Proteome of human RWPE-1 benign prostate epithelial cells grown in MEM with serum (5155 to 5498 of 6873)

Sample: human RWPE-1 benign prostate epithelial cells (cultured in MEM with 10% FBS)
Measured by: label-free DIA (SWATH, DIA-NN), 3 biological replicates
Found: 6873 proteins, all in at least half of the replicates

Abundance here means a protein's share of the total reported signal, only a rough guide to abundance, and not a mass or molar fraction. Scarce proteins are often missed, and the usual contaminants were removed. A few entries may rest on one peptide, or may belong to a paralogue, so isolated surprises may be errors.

| rank | gene | description | share (ppm) | detected in |
| --- | --- | --- | --- | --- |
| 5155 | PDZD11 | PDZ domain-containing protein 11 | 13 | 3/3 |
| 5156 | PDE4DIP | Myomegalin | 13 | 3/3 |
| 5157 | TNFAIP8 | Tumor necrosis factor alpha-induced protein 8 | 13 | 3/3 |
| 5158 | INTS6 | Integrator complex subunit 6 | 13 | 3/3 |
| 5159 | EPHA3 | Ephrin type-A receptor 3 | 13 | 3/3 |
| 5160 | SNIP1 | Smad nuclear-interacting protein 1 | 13 | 3/3 |
| 5161 | NEDD4 | E3 ubiquitin-protein ligase NEDD4 | 13 | 3/3 |
| 5162 | METTL9 | Protein-L-histidine N-pros-methyltransferase | 13 | 3/3 |
| 5163 | FAM83G | Protein FAM83G | 13 | 3/3 |
| 5164 | TK1 | Thymidine kinase, cytosolic | 13 | 3/3 |
| 5165 | PEX1 | Peroxisomal ATPase PEX1 | 13 | 3/3 |
| 5166 | TGM2 | Protein-glutamine gamma-glutamyltransferase 2 | 13 | 3/3 |
| 5167 | NDUFA7 | NADH dehydrogenase [ubiquinone] 1 alpha subcomplex subunit 7 | 13 | 3/3 |
| 5168 | ALDH3B1 | Aldehyde dehydrogenase family 3 member B1 | 13 | 3/3 |
| 5169 | ARFGAP3 | ADP-ribosylation factor GTPase-activating protein 3 | 13 | 3/3 |
| 5170 | TMEM135 | Transmembrane protein 135 | 13 | 3/3 |
| 5171 | CARNMT1 | Carnosine N-methyltransferase | 13 | 3/3 |
| 5172 | GGCX | Vitamin K-dependent gamma-carboxylase | 13 | 3/3 |
| 5173 | FANCI | Fanconi anemia group I protein | 13 | 3/3 |
| 5174 | PLEKHM2 | Pleckstrin homology domain-containing family M member 2 | 13 | 3/3 |
| 5175 | ARHGEF5 | Rho guanine nucleotide exchange factor 5 | 13 | 3/3 |
| 5176 | FAM177A1 | Protein FAM177A1 | 13 | 3/3 |
| 5177 | CNOT6L | CCR4-NOT transcription complex subunit 6-like | 13 | 3/3 |
| 5178 | ITPR1 | Inositol 1,4,5-trisphosphate-gated calcium channel ITPR1 | 13 | 3/3 |
| 5179 | ACSM3 | Acyl-coenzyme A synthetase ACSM3, mitochondrial | 13 | 3/3 |
| 5180 | PDK2 | [Pyruvate dehydrogenase (acetyl-transferring)] kinase isozyme 2, mitochondrial | 13 | 3/3 |
| 5181 | UXT | Protein UXT | 13 | 3/3 |
| 5182 | WDR45B | WD repeat domain phosphoinositide-interacting protein 3 | 13 | 3/3 |
| 5183 | OVCA2 | Esterase OVCA2 | 13 | 3/3 |
| 5184 | SGF29 | SAGA-associated factor 29 | 13 | 3/3 |
| 5185 | SNX17 | Sorting nexin-17 | 13 | 3/3 |
| 5186 | SIRT3 | NAD-dependent protein deacetylase sirtuin-3, mitochondrial | 13 | 3/3 |
| 5187 | DAPK1 | Death-associated protein kinase 1 | 13 | 3/3 |
| 5188 | SETD1A | Histone-lysine N-methyltransferase SETD1A | 13 | 3/3 |
| 5189 | MAGED4 | Melanoma-associated antigen D4 | 13 | 3/3 |
| 5190 | WDR73 | Integrator complex assembly factor WDR73 | 13 | 3/3 |
| 5191 | SH2D4A | SH2 domain-containing protein 4A | 13 | 3/3 |
| 5192 | MX1 | Interferon-induced GTP-binding protein Mx1 | 13 | 3/3 |
| 5193 | ATRX | Transcriptional regulator ATRX | 13 | 3/3 |
| 5194 | MB21D2 | Nucleotidyltransferase MB21D2 | 13 | 3/3 |
| 5195 | CLDN7 | Claudin-7 | 13 | 3/3 |
| 5196 | LIN9 | Protein lin-9 homolog | 13 | 3/3 |
| 5197 | SAMD8 | Sphingomyelin synthase-related protein 1 | 13 | 3/3 |
| 5198 | UEVLD | Ubiquitin-conjugating enzyme E2 variant 3 | 13 | 3/3 |
| 5199 | TEX30 | Testis-expressed protein 30 | 13 | 3/3 |
| 5200 | DUOX1 | Dual oxidase 1 | 13 | 3/3 |
| 5201 | RBPJ | Recombining binding protein suppressor of hairless | 13 | 3/3 |
| 5202 | NT5DC3 | 5'-nucleotidase domain-containing protein 3 | 13 | 3/3 |
| 5203 | NUB1 | NEDD8 ultimate buster 1 | 13 | 3/3 |
| 5204 | DNAJC25 | DnaJ homolog subfamily C member 25 | 13 | 3/3 |
| 5205 | MTFR1 | Mitochondrial fission regulator 1 | 13 | 3/3 |
| 5206 | DLX3 | Homeobox protein DLX-3 | 13 | 3/3 |
| 5207 | CAMK1 | Calcium/calmodulin-dependent protein kinase type 1 | 13 | 3/3 |
| 5208 | MZT2B | Mitotic-spindle organizing protein 2B | 13 | 3/3 |
| 5209 | TTC5 | Tetratricopeptide repeat protein 5 | 13 | 3/3 |
| 5210 | STEEP1 | STING ER exit protein | 13 | 3/3 |
| 5211 | PNMA1 | Paraneoplastic antigen Ma1 | 13 | 2/3 |
| 5212 | REPIN1 | DNA-binding protein REPIN1 | 13 | 3/3 |
| 5213 | SLC27A5 | Long-chain fatty acid transport protein 5 | 13 | 2/3 |
| 5214 | AP4S1 | AP-4 complex subunit sigma-1 | 13 | 3/3 |
| 5215 | CRELD2 | Protein disulfide isomerase CRELD2 | 13 | 3/3 |
| 5216 | PRUNE1 | Exopolyphosphatase PRUNE1 | 13 | 3/3 |
| 5217 | RBMS2 | RNA-binding motif, single-stranded-interacting protein 2 | 13 | 3/3 |
| 5218 | DCAF5 | DDB1- and CUL4-associated factor 5 | 13 | 3/3 |
| 5219 | TCF25 | Ribosome quality control complex subunit TCF25 | 13 | 3/3 |
| 5220 | PSG4 | Pregnancy-specific beta-1-glycoprotein 4 | 13 | 3/3 |
| 5221 | ALG14 | UDP-N-acetylglucosamine transferase subunit ALG14 | 13 | 3/3 |
| 5222 | POLR3K | DNA-directed RNA polymerase III subunit RPC10 | 13 | 3/3 |
| 5223 | GPCPD1 | Glycerophosphocholine phosphodiesterase GPCPD1 | 13 | 2/3 |
| 5224 | GNB1L | Guanine nucleotide-binding protein subunit beta-like protein 1 | 13 | 3/3 |
| 5225 | KDM5B | Lysine-specific demethylase 5B | 13 | 3/3 |
| 5226 | PABIR1 | PPP2R1A-PPP2R2A-interacting phosphatase regulator 1 | 13 | 3/3 |
| 5227 | EFR3A | Protein EFR3 homolog A | 13 | 3/3 |
| 5228 | PROSER1 | Proline and serine-rich protein 1 | 13 | 2/3 |
| 5229 | CHMP7 | Charged multivesicular body protein 7 | 13 | 3/3 |
| 5230 | LRRC8E | Volume-regulated anion channel subunit LRRC8E | 13 | 3/3 |
| 5231 | MID1 | E3 ubiquitin-protein ligase Midline-1 | 13 | 3/3 |
| 5232 | ASAP1 | Arf-GAP with SH3 domain, ANK repeat and PH domain-containing protein 1 | 13 | 3/3 |
| 5233 | AURKB | Aurora kinase B | 13 | 3/3 |
| 5234 | PI4KA | Phosphatidylinositol 4-kinase alpha | 13 | 3/3 |
| 5235 | ALKBH6 | Probable RNA/DNA demethylase ALKBH6 | 13 | 3/3 |
| 5236 | YPEL5 | Protein yippee-like 5 | 13 | 3/3 |
| 5237 | ITSN1 | Intersectin-1 | 13 | 3/3 |
| 5238 | FNTB | Protein farnesyltransferase subunit beta | 13 | 3/3 |
| 5239 | NSMCE4A | Non-structural maintenance of chromosomes element 4 homolog A | 13 | 3/3 |
| 5240 | AP4B1 | AP-4 complex subunit beta-1 | 13 | 3/3 |
| 5241 | ELMO2 | Engulfment and cell motility protein 2 | 13 | 3/3 |
| 5242 | DENND2D | DENN domain-containing protein 2D | 13 | 3/3 |
| 5243 | MIER1 | Mesoderm induction early response protein 1 | 13 | 3/3 |
| 5244 | SPDL1 | Protein Spindly | 13 | 3/3 |
| 5245 | VPS8 | Vacuolar protein sorting-associated protein 8 homolog | 13 | 3/3 |
| 5246 | CYB5R2 | NADH-cytochrome b5 reductase 2 | 13 | 3/3 |
| 5247 | HECTD3 | E3 ubiquitin-protein ligase HECTD3 | 13 | 3/3 |
| 5248 | TARBP2 | RISC-loading complex subunit TARBP2 | 13 | 3/3 |
| 5249 | CTDP1 | RNA polymerase II subunit A C-terminal domain phosphatase | 13 | 3/3 |
| 5250 | DYRK1A | Dual specificity tyrosine-phosphorylation-regulated kinase 1A | 13 | 3/3 |
| 5251 | STX10 | Syntaxin-10 | 13 | 3/3 |
| 5252 | STX18 | Syntaxin-18 | 13 | 3/3 |
| 5253 | NOL12 | Nucleolar protein 12 | 13 | 3/3 |
| 5254 | TJAP1 | Tight junction-associated protein 1 | 13 | 3/3 |
| 5255 | PRKRIP1 | PRKR-interacting protein 1 | 13 | 3/3 |
| 5256 | PANK3 | Pantothenate kinase 3 | 13 | 3/3 |
| 5257 | GIT2 | ARF GTPase-activating protein GIT2 | 13 | 3/3 |
| 5258 | WFS1 | Wolframin | 13 | 3/3 |
| 5259 | SNX7 | Sorting nexin-7 | 13 | 3/3 |
| 5260 | TRAPPC12 | Trafficking protein particle complex subunit 12 | 13 | 3/3 |
| 5261 | KIF22 | Kinesin-like protein KIF22 | 13 | 3/3 |
| 5262 | APOE | Apolipoprotein E | 13 | 3/3 |
| 5263 | CCDC90B | Coiled-coil domain-containing protein 90B, mitochondrial | 12 | 3/3 |
| 5264 | NAA40 | N-alpha-acetyltransferase 40 | 12 | 3/3 |
| 5265 | ADGRG6 | Adhesion G-protein coupled receptor G6 | 12 | 3/3 |
| 5266 | TOP2B | DNA topoisomerase 2-beta | 12 | 3/3 |
| 5267 | CLMN | Calmin | 12 | 3/3 |
| 5268 | PTS | 6-pyruvoyl tetrahydrobiopterin synthase | 12 | 3/3 |
| 5269 | RREB1 | Ras-responsive element-binding protein 1 | 12 | 3/3 |
| 5270 | UBR2 | E3 ubiquitin-protein ligase UBR2 | 12 | 3/3 |
| 5271 | MCRIP1 | Mapk-regulated corepressor-interacting protein 1 | 12 | 3/3 |
| 5272 | ZNF217 | Zinc finger protein 217 | 12 | 3/3 |
| 5273 | GCFC2 | Intron Large complex component GCFC2 | 12 | 3/3 |
| 5274 | EIF4EBP1 | Eukaryotic translation initiation factor 4E-binding protein 1 | 12 | 3/3 |
| 5275 | UQCC6 | Ubiquinol-cytochrome c reductase complex assembly factor 6 | 12 | 3/3 |
| 5276 | ARHGAP29 | Rho GTPase-activating protein 29 | 12 | 3/3 |
| 5277 | EHD3 | EH domain-containing protein 3 | 12 | 3/3 |
| 5278 | ZCCHC9 | Zinc finger CCHC domain-containing protein 9 | 12 | 3/3 |
| 5279 | ZBTB7B | Zinc finger and BTB domain-containing protein 7B | 12 | 3/3 |
| 5280 | SEPSECS | O-phosphoseryl-tRNA(Sec) selenium transferase | 12 | 3/3 |
| 5281 | ICAM1 | Intercellular adhesion molecule 1 | 12 | 3/3 |
| 5282 | SCCPDH | Saccharopine dehydrogenase-like oxidoreductase | 12 | 3/3 |
| 5283 | KXD1 | KxDL motif-containing protein 1 | 12 | 3/3 |
| 5284 | RMC1 | Regulator of MON1-CCZ1 complex | 12 | 3/3 |
| 5285 | PRC1 | Protein regulator of cytokinesis 1 | 12 | 3/3 |
| 5286 | TRAPPC9 | Trafficking protein particle complex subunit 9 | 12 | 3/3 |
| 5287 | HELZ2 | 3'-5' exoribonuclease HELZ2 | 12 | 3/3 |
| 5288 | HLCS | Biotin--protein ligase | 12 | 3/3 |
| 5289 | FKBP14 | Peptidyl-prolyl cis-trans isomerase FKBP14 | 12 | 3/3 |
| 5290 | TTC19 | Tetratricopeptide repeat protein 19, mitochondrial | 12 | 3/3 |
| 5291 | RBM23 | Probable RNA-binding protein 23 | 12 | 3/3 |
| 5292 | ARHGAP21 | Rho GTPase-activating protein 21 | 12 | 3/3 |
| 5293 | ACP6 | Lysophosphatidic acid phosphatase type 6 | 12 | 3/3 |
| 5294 | MFSD6 | Major facilitator superfamily domain-containing protein 6 | 12 | 3/3 |
| 5295 | TOR2A | Torsin-2A | 12 | 3/3 |
| 5296 | ATRN | Attractin | 12 | 3/3 |
| 5297 | ARVCF | Splicing regulator ARVCF | 12 | 3/3 |
| 5298 | PHYH | Phytanoyl-CoA dioxygenase, peroxisomal | 12 | 3/3 |
| 5299 | WDR24 | GATOR2 complex protein WDR24 | 12 | 3/3 |
| 5300 | MED12 | Mediator of RNA polymerase II transcription subunit 12 | 12 | 3/3 |
| 5301 | FAT1 | Protocadherin Fat 1 | 12 | 3/3 |
| 5302 | GTPBP8 | GTP-binding protein 8 | 12 | 3/3 |
| 5303 | POGZ | Pogo transposable element with ZNF domain | 12 | 3/3 |
| 5304 | GUF1 | Translation factor GUF1, mitochondrial | 12 | 3/3 |
| 5305 | ATXN1 | Ataxin-1 | 12 | 3/3 |
| 5306 | ZCCHC3 | Zinc finger CCHC domain-containing protein 3 | 12 | 3/3 |
| 5307 | DHX57 | Putative ATP-dependent RNA helicase DHX57 | 12 | 3/3 |
| 5308 | CCNC | Cyclin-C | 12 | 3/3 |
| 5309 | IGSF3 | Immunoglobulin superfamily member 3 | 12 | 3/3 |
| 5310 | ITGB8 | Integrin beta-8 | 12 | 3/3 |
| 5311 | PPP3R1 | Calcineurin subunit B type 1 | 12 | 3/3 |
| 5312 | MRPS14 | Small ribosomal subunit protein uS14m | 12 | 3/3 |
| 5313 | TAOK2 | Serine/threonine-protein kinase TAO2 | 12 | 3/3 |
| 5314 | TAF6L | TAF6-like RNA polymerase II p300/CBP-associated factor-associated factor 65 kDa subunit 6L | 12 | 3/3 |
| 5315 | TCAF1 | TRPM8 channel-associated factor 1 | 12 | 3/3 |
| 5316 | PTPN9 | Tyrosine-protein phosphatase non-receptor type 9 | 12 | 3/3 |
| 5317 | EHMT2 | Histone-lysine N-methyltransferase EHMT2 | 12 | 3/3 |
| 5318 | ANKRD2 | Ankyrin repeat domain-containing protein 2 | 12 | 3/3 |
| 5319 | UBE2S | Ubiquitin-conjugating enzyme E2 S | 12 | 3/3 |
| 5320 | ARMC9 | LisH domain-containing protein ARMC9 | 12 | 3/3 |
| 5321 | SMCR8 | Guanine nucleotide exchange protein SMCR8 | 12 | 3/3 |
| 5322 | KCNN4 | Intermediate conductance calcium-activated potassium channel protein 4 | 12 | 2/3 |
| 5323 | CLASP2 | CLIP-associating protein 2 | 12 | 3/3 |
| 5324 | ENGASE | Cytosolic endo-beta-N-acetylglucosaminidase | 12 | 3/3 |
| 5325 | FOXO6 | Forkhead box protein O6 | 12 | 3/3 |
| 5326 | PARP16 | Protein mono-ADP-ribosyltransferase PARP16 | 12 | 3/3 |
| 5327 | CALCOCO1 | Calcium-binding and coiled-coil domain-containing protein 1 | 12 | 3/3 |
| 5328 | TMEM179B | Transmembrane protein 179B | 12 | 3/3 |
| 5329 | NCK2 | Cytoplasmic protein NCK2 | 12 | 3/3 |
| 5330 | AAGAB | Alpha- and gamma-adaptin-binding protein p34 | 12 | 3/3 |
| 5331 | HOOK2 | Protein Hook homolog 2 | 12 | 3/3 |
| 5332 | SIRT1 | NAD-dependent protein deacetylase sirtuin-1 | 12 | 3/3 |
| 5333 | TRAPPC13 | Trafficking protein particle complex subunit 13 | 12 | 3/3 |
| 5334 | TFE3 | Transcription factor E3 | 12 | 3/3 |
| 5335 | PMS1 | PMS1 protein homolog 1 | 12 | 3/3 |
| 5336 | PAM | Peptidyl-glycine alpha-amidating monooxygenase | 12 | 3/3 |
| 5337 | BUB1B | Mitotic checkpoint serine/threonine-protein kinase BUB1 beta | 12 | 3/3 |
| 5338 | FUT8 | Alpha-(1,6)-fucosyltransferase | 12 | 2/3 |
| 5339 | BIN1 | Myc box-dependent-interacting protein 1 | 12 | 3/3 |
| 5340 | GDPD1 | Lysophospholipase D GDPD1 | 12 | 3/3 |
| 5341 | NCCRP1 | F-box only protein 50 | 12 | 3/3 |
| 5342 | SMAP2 | Stromal membrane-associated protein 2 | 12 | 3/3 |
| 5343 | NKIRAS2 | NF-kappa-B inhibitor-interacting Ras-like protein 2 | 12 | 3/3 |
| 5344 | PARG | Poly(ADP-ribose) glycohydrolase | 12 | 3/3 |
| 5345 | ERF | ETS domain-containing transcription factor ERF | 12 | 3/3 |
| 5346 | ALKBH4 | Alpha-ketoglutarate-dependent dioxygenase alkB homolog 4 | 12 | 3/3 |
| 5347 | BRAP | BRCA1-associated protein | 12 | 3/3 |
| 5348 | WDR91 | WD repeat-containing protein 91 | 12 | 3/3 |
| 5349 | WDR54 | WD repeat-containing protein 54 | 12 | 3/3 |
| 5350 | SUMO3 | Small ubiquitin-related modifier 3 | 12 | 3/3 |
| 5351 | NUDT15 | Nucleotide triphosphate diphosphatase NUDT15 | 12 | 3/3 |
| 5352 | ANKRD35 | Ankyrin repeat domain-containing protein 35 | 12 | 3/3 |
| 5353 | FGFR1OP2 | FGFR1 oncogene partner 2 | 12 | 3/3 |
| 5354 | APOBEC3B | DNA dC->dU-editing enzyme APOBEC-3B | 12 | 3/3 |
| 5355 | BACE2 | Beta-secretase 2 | 12 | 3/3 |
| 5356 | POGLUT3 | Protein O-glucosyltransferase 3 | 12 | 3/3 |
| 5357 | ACOX3 | Peroxisomal acyl-coenzyme A oxidase 3 | 12 | 3/3 |
| 5358 | KAT7 | Histone acetyltransferase KAT7 | 12 | 3/3 |
| 5359 | WDR7 | WD repeat-containing protein 7 | 12 | 3/3 |
| 5360 | AURKA | Aurora kinase A | 12 | 3/3 |
| 5361 | GINS4 | DNA replication complex GINS protein SLD5 | 12 | 3/3 |
| 5362 | TRIM38 | E3 ubiquitin-protein ligase TRIM38 | 12 | 3/3 |
| 5363 | ALDH3A1 | Aldehyde dehydrogenase, dimeric NADP-preferring | 12 | 3/3 |
| 5364 | TASOR | Protein TASOR | 12 | 3/3 |
| 5365 | FPGT | Fucose-1-phosphate guanylyltransferase | 12 | 3/3 |
| 5366 | STIM2 | Stromal interaction molecule 2 | 12 | 3/3 |
| 5367 | NR2F2 | COUP transcription factor 2 | 12 | 3/3 |
| 5368 | ATP6V0A2 | V-type proton ATPase 116 kDa subunit a 2 | 12 | 3/3 |
| 5369 | FUCA1 | Tissue alpha-L-fucosidase | 12 | 3/3 |
| 5370 | ROR1 | Inactive tyrosine-protein kinase transmembrane receptor ROR1 | 12 | 3/3 |
| 5371 | GSKIP | GSK3B-interacting protein | 12 | 3/3 |
| 5372 | ERCC6L | DNA excision repair protein ERCC-6-like | 12 | 3/3 |
| 5373 | PYROXD1 | Pyridine nucleotide-disulfide oxidoreductase domain-containing protein 1 | 12 | 3/3 |
| 5374 | KIF20A | Kinesin-like protein KIF20A | 12 | 3/3 |
| 5375 | DNAJB2 | DnaJ homolog subfamily B member 2 | 12 | 3/3 |
| 5376 | XXYLT1 | Xyloside xylosyltransferase 1 | 12 | 3/3 |
| 5377 | FAM98C | Protein FAM98C | 12 | 3/3 |
| 5378 | WDR83 | WD repeat domain-containing protein 83 | 12 | 2/3 |
| 5379 | WDTC1 | WD and tetratricopeptide repeats protein 1 | 12 | 3/3 |
| 5380 | KDM5C | Lysine-specific demethylase 5C | 12 | 3/3 |
| 5381 | FOXO3 | Forkhead box protein O3 | 12 | 3/3 |
| 5382 | ARHGAP10 | Rho GTPase-activating protein 10 | 12 | 3/3 |
| 5383 | IGFBP7 | Insulin-like growth factor-binding protein 7 | 12 | 3/3 |
| 5384 | SYNRG | Synergin gamma | 12 | 3/3 |
| 5385 | HECTD4 | Probable E3 ubiquitin-protein ligase HECTD4 | 12 | 3/3 |
| 5386 | DNAJC16 | DnaJ homolog subfamily C member 16 | 12 | 3/3 |
| 5387 | NSUN6 | tRNA (cytosine(72)-C(5))-methyltransferase NSUN6 | 12 | 3/3 |
| 5388 | PPM1H | Protein phosphatase 1H | 12 | 3/3 |
| 5389 | MED13 | Mediator of RNA polymerase II transcription subunit 13 | 12 | 3/3 |
| 5390 | SPTY2D1 | Protein SPT2 homolog | 12 | 3/3 |
| 5391 | PCDH1 | Protocadherin-1 | 12 | 3/3 |
| 5392 | FCSK | L-fucose kinase | 12 | 3/3 |
| 5393 | ZNF503 | Zinc finger protein 503 | 12 | 3/3 |
| 5394 | GPATCH11 | G patch domain-containing protein 11 | 12 | 3/3 |
| 5395 | FAR1 | Fatty acyl-CoA reductase 1 | 12 | 3/3 |
| 5396 | AKAP10 | A-kinase anchor protein 10, mitochondrial | 12 | 3/3 |
| 5397 | PLCD1 | 1-phosphatidylinositol 4,5-bisphosphate phosphodiesterase delta-1 | 12 | 3/3 |
| 5398 | KCTD3 | BTB/POZ domain-containing protein KCTD3 | 12 | 3/3 |
| 5399 | HERC5 | E3 ISG15--protein ligase HERC5 | 12 | 3/3 |
| 5400 | POU2F1 | POU domain, class 2, transcription factor 1 | 12 | 3/3 |
| 5401 | IRF2BPL | Probable E3 ubiquitin-protein ligase IRF2BPL | 12 | 3/3 |
| 5402 | C2CD5 | C2 domain-containing protein 5 | 12 | 3/3 |
| 5403 | NT5DC2 | 5'-nucleotidase domain-containing protein 2 | 12 | 3/3 |
| 5404 | TIMM9 | Mitochondrial import inner membrane translocase subunit Tim9 | 12 | 3/3 |
| 5405 | MSRA | Mitochondrial peptide methionine sulfoxide reductase | 12 | 3/3 |
| 5406 | ACTMAP | Actin maturation protease | 12 | 3/3 |
| 5407 | JMY | Junction-mediating and -regulatory protein | 12 | 3/3 |
| 5408 | GOLM2 | Protein GOLM2 | 12 | 3/3 |
| 5409 | VRK2 | Serine/threonine-protein kinase VRK2 | 12 | 3/3 |
| 5410 | NXT1 | NTF2-related export protein 1 | 12 | 3/3 |
| 5411 | IP6K1 | Inositol hexakisphosphate kinase 1 | 12 | 3/3 |
| 5412 | AIG1 | Androgen-induced gene 1 protein | 12 | 3/3 |
| 5413 | P3H4 | Endoplasmic reticulum protein SC65 | 12 | 3/3 |
| 5414 | SCIN | Scinderin | 12 | 3/3 |
| 5415 | RNF25 | E3 ubiquitin-protein ligase RNF25 | 12 | 3/3 |
| 5416 | MICALL2 | MICAL-like protein 2 | 12 | 3/3 |
| 5417 | CDKN2C | Cyclin-dependent kinase 4 inhibitor C | 12 | 2/3 |
| 5418 | GGA3 | ADP-ribosylation factor-binding protein GGA3 | 12 | 3/3 |
| 5419 | SLC35F2 | Solute carrier family 35 member F2 | 12 | 3/3 |
| 5420 | IRAK1 | Interleukin-1 receptor-associated kinase 1 | 12 | 3/3 |
| 5421 | WDR41 | WD repeat-containing protein 41 | 12 | 3/3 |
| 5422 | BBX | HMG box transcription factor BBX | 12 | 3/3 |
| 5423 | IFT81 | Intraflagellar transport protein 81 homolog | 12 | 3/3 |
| 5424 | CRELD1 | Protein disulfide isomerase CRELD1 | 12 | 3/3 |
| 5425 | SLC4A7 | Sodium bicarbonate cotransporter 3 | 12 | 3/3 |
| 5426 | LRCH1 | Leucine-rich repeat and calponin homology domain-containing protein 1 | 12 | 3/3 |
| 5427 | BOD1L1 | Biorientation of chromosomes in cell division protein 1-like 1 | 11 | 3/3 |
| 5428 | PBK | Lymphokine-activated killer T-cell-originated protein kinase | 11 | 3/3 |
| 5429 | CACTIN | Splicing factor Cactin | 11 | 3/3 |
| 5430 | DMXL1 | DmX-like protein 1 | 11 | 3/3 |
| 5431 | NCOR1 | Nuclear receptor corepressor 1 | 11 | 3/3 |
| 5432 | MED30 | Mediator of RNA polymerase II transcription subunit 30 | 11 | 3/3 |
| 5433 | DLG3 | Disks large homolog 3 | 11 | 3/3 |
| 5434 | SIRT6 | NAD-dependent protein deacylase sirtuin-6 | 11 | 3/3 |
| 5435 | OSGEPL1 | tRNA N6-adenosine threonylcarbamoyltransferase, mitochondrial | 11 | 3/3 |
| 5436 | FUCA2 | Plasma alpha-L-fucosidase | 11 | 3/3 |
| 5437 | LMBRD1 | Lysosomal cobalamin transport escort protein LMBD1 | 11 | 3/3 |
| 5438 | LDB1 | LIM domain-binding protein 1 | 11 | 3/3 |
| 5439 | HOOK3 | Protein Hook homolog 3 | 11 | 3/3 |
| 5440 | RNASE7 | Ribonuclease 7 | 11 | 3/3 |
| 5441 | SEPTIN6 | Septin-6 | 11 | 3/3 |
| 5442 | PITPNC1 | Cytoplasmic phosphatidylinositol transfer protein 1 | 11 | 3/3 |
| 5443 | COL12A1 | Collagen alpha-1(XII) chain | 11 | 3/3 |
| 5444 | AKTIP | AKT-interacting protein | 11 | 3/3 |
| 5445 | EXT2 | Exostosin-2 | 11 | 3/3 |
| 5446 | RTKN | Rhotekin | 11 | 3/3 |
| 5447 | HDDC3 | Guanosine-3',5'-bis(diphosphate) 3'-pyrophosphohydrolase MESH1 | 11 | 3/3 |
| 5448 | NUDT22 | Uridine diphosphate glucose pyrophosphatase NUDT22 | 11 | 3/3 |
| 5449 | GLB1L2 | Beta-galactosidase-1-like protein 2 | 11 | 3/3 |
| 5450 | ATPAF2 | ATP synthase mitochondrial F1 complex assembly factor 2 | 11 | 3/3 |
| 5451 | C1GALT1 | Glycoprotein-N-acetylgalactosamine 3-beta-galactosyltransferase 1 | 11 | 3/3 |
| 5452 | C4A/C4B | Complement C4-A | 11 | 3/3 |
| 5453 | ZBTB43 | Zinc finger and BTB domain-containing protein 43 | 11 | 3/3 |
| 5454 | HAUS5 | HAUS augmin-like complex subunit 5 | 11 | 3/3 |
| 5455 | SLC2A6 | Solute carrier family 2, facilitated glucose transporter member 6 | 11 | 3/3 |
| 5456 | MOCS1 | Molybdenum cofactor biosynthesis protein 1 | 11 | 3/3 |
| 5457 | ARHGEF11 | Rho guanine nucleotide exchange factor 11 | 11 | 3/3 |
| 5458 | CLN5 | Bis(monoacylglycero)phosphate synthase CLN5 | 11 | 3/3 |
| 5459 | DHX33 | ATP-dependent RNA helicase DHX33 | 11 | 3/3 |
| 5460 | VPS37B | Vacuolar protein sorting-associated protein 37B | 11 | 3/3 |
| 5461 | MAPKAP1 | Target of rapamycin complex 2 subunit MAPKAP1 | 11 | 3/3 |
| 5462 | DIPK2A | Divergent protein kinase domain 2A | 11 | 3/3 |
| 5463 | ASAP3 | Arf-GAP with SH3 domain, ANK repeat and PH domain-containing protein 3 | 11 | 3/3 |
| 5464 | TOR3A | Torsin-3A | 11 | 3/3 |
| 5465 | CSRP2 | Cysteine and glycine-rich protein 2 | 11 | 3/3 |
| 5466 | POLA1 | DNA polymerase alpha catalytic subunit | 11 | 3/3 |
| 5467 | LRRC41 | Leucine-rich repeat-containing protein 41 | 11 | 3/3 |
| 5468 | HSP90AA2P | Heat shock protein HSP 90-alpha A2 | 11 | 3/3 |
| 5469 | TRPT1 | tRNA 2'-phosphotransferase 1 | 11 | 3/3 |
| 5470 | AP1S2 | AP-1 complex subunit sigma-2 | 11 | 3/3 |
| 5471 | EPN3 | Epsin-3 | 11 | 3/3 |
| 5472 | PHC3 | Polyhomeotic-like protein 3 | 11 | 3/3 |
| 5473 | DHX35 | Probable ATP-dependent RNA helicase DHX35 | 11 | 3/3 |
| 5474 | ROBO1 | Roundabout homolog 1 | 11 | 3/3 |
| 5475 | BPTF | Nucleosome-remodeling factor subunit BPTF | 11 | 3/3 |
| 5476 | ZNF281 | Zinc finger protein 281 | 11 | 3/3 |
| 5477 | TRIM11 | E3 ubiquitin-protein ligase TRIM11 | 11 | 3/3 |
| 5478 | IPO13 | Importin-13 | 11 | 3/3 |
| 5479 | DCAF16 | DDB1- and CUL4-associated factor 16 | 11 | 3/3 |
| 5480 | RMDN2 | Regulator of microtubule dynamics protein 2 | 11 | 3/3 |
| 5481 | DCAF1 | DDB1- and CUL4-associated factor 1 | 11 | 3/3 |
| 5482 | TACC1 | Transforming acidic coiled-coil-containing protein 1 | 11 | 3/3 |
| 5483 | ANPEP | Aminopeptidase N | 11 | 2/3 |
| 5484 | EP300 | Histone acetyltransferase p300 | 11 | 3/3 |
| 5485 | MYCBP2 | E3 ubiquitin-protein ligase MYCBP2 | 11 | 3/3 |
| 5486 | ZNF787 | Zinc finger protein 787 | 11 | 3/3 |
| 5487 | MEN1 | Menin | 11 | 3/3 |
| 5488 | ZDHHC3 | Palmitoyltransferase ZDHHC3 | 11 | 3/3 |
| 5489 | TRAF3IP2 | E3 ubiquitin ligase TRAF3IP2 | 11 | 3/3 |
| 5490 | PLK1 | Serine/threonine-protein kinase PLK1 | 11 | 3/3 |
| 5491 | TBC1D22A | TBC1 domain family member 22A | 11 | 3/3 |
| 5492 | ATXN7L3B | Ataxin-7-like protein 3B | 11 | 3/3 |
| 5493 | SLU7 | Pre-mRNA-splicing factor SLU7 | 11 | 3/3 |
| 5494 | ADAT3 | Probable inactive tRNA-specific adenosine deaminase-like protein 3 | 11 | 3/3 |
| 5495 | CUEDC2 | CUE domain-containing protein 2 | 11 | 3/3 |
| 5496 | FAM120B | Constitutive coactivator of peroxisome proliferator-activated receptor gamma | 11 | 3/3 |
| 5497 | TIMM17A | Mitochondrial import inner membrane translocase subunit Tim17-A | 11 | 3/3 |
| 5498 | BIRC6 | Dual E2 ubiquitin-conjugating enzyme/E3 ubiquitin-protein ligase BIRC6 | 11 | 3/3 |